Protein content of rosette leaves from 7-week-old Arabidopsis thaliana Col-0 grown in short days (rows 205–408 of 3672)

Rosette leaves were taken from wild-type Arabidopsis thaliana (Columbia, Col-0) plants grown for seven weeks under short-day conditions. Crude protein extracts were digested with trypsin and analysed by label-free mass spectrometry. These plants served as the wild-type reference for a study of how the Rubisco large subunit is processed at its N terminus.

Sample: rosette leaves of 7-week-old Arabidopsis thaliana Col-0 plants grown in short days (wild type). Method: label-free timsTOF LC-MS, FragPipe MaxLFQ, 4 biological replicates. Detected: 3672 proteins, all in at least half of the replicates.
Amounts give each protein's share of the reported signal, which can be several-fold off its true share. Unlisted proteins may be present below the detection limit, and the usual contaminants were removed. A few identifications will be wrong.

Gene	Protein name	Amount (ppm)	Seen in
VHA-E1	V-type proton ATPase subunit E1	810	4/4
FIP	FtsH5 Interacting Protein	810	4/4
ACP4	Acyl carrier protein 4, chloroplastic	800	4/4
TRX3	Thioredoxin H3	790	4/4
CRC	12S seed storage protein CRC	790	4/4
GLYK	D-glycerate 3-kinase, chloroplastic	790	4/4
RIDA	Reactive Intermediate Deaminase A, chloroplastic	780	4/4
At5g58330	Malate dehydrogenase [NADP], chloroplastic	780	4/4
At1g65010	Putative WEB family protein At1g65010, chloroplastic	770	4/4
MPPbeta	Probable mitochondrial-processing peptidase subunit beta, mitochondrial	770	4/4
STR4	Rhodanese-like domain-containing protein 4, chloroplastic	770	4/4
FBA8	Fructose-bisphosphate aldolase 8, cytosolic	760	4/4
UGP2	UTP--glucose-1-phosphate uridylyltransferase 2	760	4/4
TPT	Triose phosphate/phosphate translocator TPT, chloroplastic	750	4/4
RPE	Ribulose-5-phosphate-3-epimerase, chloroplastic	750	4/4
CP12-1	Calvin cycle protein CP12-1, chloroplastic	740	4/4
AKR2A	Ankyrin repeat domain-containing protein 2A	740	4/4
RPL23AA	Large ribosomal subunit protein uL23z	730	4/4
PTAC16	Protein PLASTID TRANSCRIPTIONALLY ACTIVE 16, chloroplastic	730	4/4
At2g21530	At2g21530	720	4/4
PGR5	Protein PROTON GRADIENT REGULATION 5, chloroplastic	720	4/4
TRXM2	Thioredoxin M2, chloroplastic	720	4/4
PER23	Peroxidase 23	710	3/4
psbE	Cytochrome b559 subunit alpha	710	4/4
PIP1-2	Aquaporin PIP1-2	710	4/4
ATX1	Copper transport protein ATX1	710	4/4
ADG2	Glucose-1-phosphate adenylyltransferase large subunit 1, chloroplastic	700	4/4
LTP1	Non-specific lipid-transfer protein 1	700	4/4
At2g27730	Uncharacterized protein At2g27730, mitochondrial	700	4/4
EngA-1	embryo defective 2738	700	4/4
PPL1	PsbP-like protein 1, chloroplastic	700	4/4
SBT1.4	Subtilisin-like protease SBT1.4	680	4/4
PETs	Polyprotein of EF-Ts, chloroplastic	680	4/4
CLPC1	Chaperone protein ClpC1, chloroplastic	680	4/4
LAP1	Leucine aminopeptidase 1	680	4/4
ADH2	Alcohol dehydrogenase class-3	670	4/4
COR47	Dehydrin COR47	670	4/4
FNRL	FERREDOXIN-NADP(+) OXIDOREDUCTASE -LIKE	660	4/4
PIP2-2	Aquaporin PIP2-2	660	4/4
TL17	Thylakoid lumenal 17.4 kDa protein, chloroplastic	660	4/4
At2g20420	Succinate--CoA ligase [ADP-forming] subunit beta, mitochondrial	660	4/4
LHCA2	Photosystem I chlorophyll a/b-binding protein 2, chloroplastic	660	4/4
FD2	Ferredoxin-2, chloroplastic	660	4/4
CYFBP	Fructose-1,6-bisphosphatase, cytosolic	650	4/4
CPEFG	Elongation factor G, chloroplastic	650	4/4
DHAR3	Glutathione S-transferase DHAR3, chloroplastic	650	4/4
At3g15980	Coatomer subunit beta'-3	650	4/4
RKF1	Probable LRR receptor-like serine/threonine-protein kinase RFK1	650	4/4
CBBY	CBBY-like protein	650	4/4
MDAR5	Monodehydroascorbate reductase, chloroplastic/mitochondrial	650	4/4
EIF4A1	Eukaryotic initiation factor 4A-1	650	4/4
TMN12	Transmembrane 9 superfamily member 12	640	4/4
HSP90-3	Heat shock protein 90-3	640	4/4
At2g05310	Transmembrane protein	640	4/4
PGIC	Glucose-6-phosphate isomerase, cytosolic	640	4/4
BG2	Glucan endo-1,3-beta-glucosidase, acidic isoform	640	4/4
PPC2	Phosphoenolpyruvate carboxylase 2	640	4/4
TIP1-2	Aquaporin TIP1-2	630	4/4
PLAT1	PLAT domain-containing protein 1	630	4/4
CYP37	Peptidyl-prolyl cis-trans isomerase CYP37, chloroplastic	630	4/4
At5g35170	Adenylate kinase 5, chloroplastic	630	4/4
THI1	Thiamine thiazole synthase, chloroplastic	620	4/4
GGAT2	Glutamate--glyoxylate aminotransferase 2	620	4/4
FDH1	Formate dehydrogenase, chloroplastic/mitochondrial	620	4/4
PAP4	Probable plastid-lipid-associated protein 4, chloroplastic	620	4/4
GLX1	Lactoylglutathione lyase GLX1	620	4/4
FKBP16-3	Peptidyl-prolyl cis-trans isomerase FKBP16-3, chloroplastic	620	4/4
DJ1A	Protein DJ-1 homolog A	610	4/4
GSTF6	Glutathione S-transferase F6	610	4/4
GSTF8	Glutathione S-transferase F8, chloroplastic	610	4/4
SAHH1	Adenosylhomocysteinase 1	610	4/4
At5g13450	ATP synthase subunit O, mitochondrial	610	4/4
EBM	Mannosylglycoprotein endo-beta-mannosidase	610	4/4
GLO2	Glycolate oxidase 2	600	4/4
VPS15	Serine/threonine-protein kinase VPS15	600	3/4
PIP2-1	Aquaporin PIP2-1	600	4/4
VHA-G1	V-type proton ATPase subunit G1	600	4/4
ACO3	Aconitate hydratase 3, mitochondrial	600	4/4
LHCB2.4	Chlorophyll a-b binding protein 2.4, chloroplastic	600	4/4
CYP18-3	Peptidyl-prolyl cis-trans isomerase CYP18-3	600	4/4
GER3	Germin-like protein subfamily 3 member 3	600	4/4
atpH	ATP synthase subunit c, chloroplastic	590	4/4
At1g32220	Uncharacterized protein At1g32220, chloroplastic	590	4/4
PSB28	Photosystem II reaction center PSB28 protein, chloroplastic	590	4/4
At3g61260	Uncharacterized protein At3g61260	580	4/4
PNSB2	Photosynthetic NDH subunit of subcomplex B 2, chloroplastic	580	4/4
VDAC1	Mitochondrial outer membrane protein porin 1	580	4/4
MSD1	Superoxide dismutase [Mn] 1, mitochondrial	580	4/4
PSB33	PhotoSystem B protein 33, Light-harvesting-like 8	580	4/4
At3g47070	Uncharacterized protein At3g47070	580	4/4
NIR1	Ferredoxin--nitrite reductase, chloroplastic	580	4/4
PRXIIB	Peroxiredoxin-2B	570	4/4
CP29B	RNA-binding protein CP29B, chloroplastic	570	4/4
PED1	3-ketoacyl-CoA thiolase 2, peroxisomal	570	4/4
TIF3I1	Eukaryotic translation initiation factor 3 subunit I	570	4/4
PATL2	Patellin-2	560	4/4
At5g56590	Glucan endo-1,3-beta-glucosidase 13	560	4/4
At1g57720	Probable elongation factor 1-gamma 2	560	4/4
GRXC2	Glutaredoxin-C2	560	4/4
RPL10	Large ribosomal subunit protein uL10c	560	4/4
NDK1	Nucleoside diphosphate kinase 1	560	4/4
VDAC3	Mitochondrial outer membrane protein porin 3	560	4/4
CAC3	Acetyl-coenzyme A carboxylase carboxyl transferase subunit alpha, chloroplastic	550	4/4
At5g14910	AT5g14910/F2G14_30	550	4/4
MPA1	Puromycin-sensitive aminopeptidase	550	4/4
GSTU19	Glutathione S-transferase U19	550	4/4
PPD6	PsbP domain-containing protein 6, chloroplastic	550	4/4
At5g42770	(thale cress) hypothetical protein	550	4/4
APT1	Adenine phosphoribosyltransferase 1, chloroplastic	550	4/4
AHB2	Anaerobic nitrite reductase AHB2	550	4/4
ASP5	Aspartate aminotransferase, chloroplastic	540	4/4
RPL12B	Large ribosomal subunit protein uL11y	540	4/4
HTR4	Histone H3.3	540	4/4
CRSH	Ca2+-activated RelA-spot homolog	540	4/4
XYLA	Xylose isomerase	540	4/4
MBP1	Myrosinase-binding protein 1	540	4/4
ALAAT1	Alanine aminotransferase 1, mitochondrial	540	4/4
GDPDL1	Glycerophosphodiester phosphodiesterase GDPDL1	540	4/4
YCF37	homolog of Synechocystis YCF37	540	4/4
FQR1	NAD(P)H dehydrogenase (quinone) FQR1	530	4/4
STR9	Rhodanese-like domain-containing protein 9, chloroplastic	530	4/4
COR15A	Protein COLD-REGULATED 15A, chloroplastic	530	4/4
FBA3	Fructose-bisphosphate aldolase 3, chloroplastic	530	4/4
HS1	Stress-response A/B barrel domain-containing protein HS1	520	4/4
AER	NADPH-dependent oxidoreductase 2-alkenal reductase	520	4/4
At1g30230	Elongation factor 1-delta 1	520	4/4
PGK3	Phosphoglycerate kinase 3, cytosolic	520	4/4
CEQORH	Chloroplast envelope quinone oxidoreductase homolog	520	4/4
PXG3	Probable peroxygenase 3	510	4/4
CPN10-2	10 kDa chaperonin 2, chloroplastic	510	4/4
PDH2	Pyruvate dehydrogenase E1 component subunit beta-1, mitochondrial	510	4/4
At1g56220	Dormancy-associated protein homolog 3	510	3/4
At1g78830	EP1-like glycoprotein 2	510	4/4
CYSC1	Bifunctional L-3-cyanoalanine synthase/cysteine synthase C1, mitochondrial	510	4/4
CURT1A	Protein CURVATURE THYLAKOID 1A, chloroplastic	500	4/4
CURT1B	Protein CURVATURE THYLAKOID 1B, chloroplastic	500	4/4
GWD1	Alpha-glucan water dikinase 1, chloroplastic	500	4/4
At3g62360	Uncharacterized protein At3g62360	500	4/4
APA1	Aspartic proteinase A1	500	4/4
At5g59910	Histone H2B.11	500	4/4
GAD2	Glutamate decarboxylase 2	490	4/4
IMPDH	Inosine-5'-monophosphate dehydrogenase 1	490	4/4
At3g52300	ATP synthase subunit d, mitochondrial	490	4/4
At5g02240	Uncharacterized protein At5g02240	490	4/4
At5g28840	GDP-mannose 3,5-epimerase	490	4/4
MDAR1	Monodehydroascorbate reductase 1, peroxisomal	490	4/4
GSTF10	Glutathione S-transferase F10	490	4/4
BIP1	Heat shock 70 kDa protein BIP1	490	4/4
DBP	Remorin	480	4/4
ANN1	Annexin D1	480	4/4
RPL34A	Large ribosomal subunit protein eL34z	480	4/4
RPS3B	Small ribosomal subunit protein uS3y	480	4/4
IRP3	INVOLVED IN rRNA PROCESSING 3, BPA1-Like 1	480	4/4
PRXIIF	Peroxiredoxin-2F, mitochondrial	470	4/4
AOC1	Allene oxide cyclase 1, chloroplastic	470	4/4
CCD1	Carotenoid 9,10(9',10')-cleavage dioxygenase 1	470	4/4
GRF3	14-3-3-like protein GF14 psi	470	4/4
CYS1	Cysteine proteinase inhibitor 1	470	4/4
At4g00165	Putative lipid-binding protein At4g00165	470	4/4
GRF9	14-3-3-like protein GF14 mu	470	4/4
NDPK2	Nucleoside diphosphate kinase II, chloroplastic	470	4/4
VHA-C	V-type proton ATPase subunit C	470	4/4
EMB86	Alanine--tRNA ligase, chloroplastic/mitochondrial	470	4/4
FKBP16-4	Peptidyl-prolyl cis-trans isomerase FKBP16-4, chloroplastic	470	4/4
RPL27	Large ribosomal subunit protein bL27c	470	4/4
GSA1	Glutamate-1-semialdehyde 2,1-aminomutase 1, chloroplastic	470	4/4
RPL3A	Large ribosomal subunit protein uL3c	470	4/4
RRF	Ribosome-recycling factor, chloroplastic	470	4/4
RPP0B	Large ribosomal subunit protein uL10y	460	4/4
FBA6	Fructose-bisphosphate aldolase 6, cytosolic	460	4/4
RPL15	Large ribosomal subunit protein uL15c	460	4/4
NRP1	Nodulin-related protein 1	460	4/4
PSRP2	Small ribosomal subunit protein cS22	460	4/4
RPL14B	Large ribosomal subunit protein eL14y	460	4/4
ACO2	Aconitate hydratase 2, mitochondrial	460	4/4
RPL5	Large ribosomal subunit protein uL5c	460	4/4
ALEU	Thiol protease aleurain	450	4/4
P23-1	Co-chaperone protein p23-1	450	4/4
RPS16C	Small ribosomal subunit protein uS9x	450	4/4
BCA4	Beta carbonic anhydrase 4	450	4/4
At2g21870	Probable ATP synthase 24 kDa subunit, mitochondrial	450	4/4
At1g18270	Ketose-bisphosphate aldolase class-II family protein	450	4/4
HOL1	Thiocyanate methyltransferase 1	450	4/4
ADF3	Actin-depolymerizing factor 3	450	4/4
At3g61870	Plant/protein	450	4/4
AAE3	Oxalate--CoA ligase	450	4/4
At3g58610	Ketol-acid reductoisomerase, chloroplastic	440	4/4
SGT1B	Protein SGT1 homolog B	440	4/4
At1g07660	Histone H4	440	4/4
CATHB3	Cathepsin B-like protease 3	440	4/4
GRF5	14-3-3-like protein GF14 upsilon	440	4/4
At5g64400	(thale cress) hypothetical protein	440	4/4
BXL4	Beta-D-xylosidase 4	440	4/4
At5g66530	glucose-6-phosphate 1-epimerase	440	4/4
At3g63540	Thylakoid lumenal 19 kDa protein, chloroplastic	430	4/4
HSP70-14	Heat shock 70 kDa protein 14	430	4/4
TCTP1	Translationally-controlled tumor protein 1	430	4/4
HSP70-3	Heat shock 70 kDa protein 3	430	4/4
AIG2B	Protein AIG2 B	430	4/4
VDAC2	Mitochondrial outer membrane protein porin 2	430	4/4
TIL	Temperature-induced lipocalin-1	430	4/4
CGE1	embryo defective 1241, Chloroplast GrpE 1	430	4/4
GLYR1	Glyoxylate/succinic semialdehyde reductase 1	430	4/4
ALDH2B4	Aldehyde dehydrogenase family 2 member B4, mitochondrial	430	4/4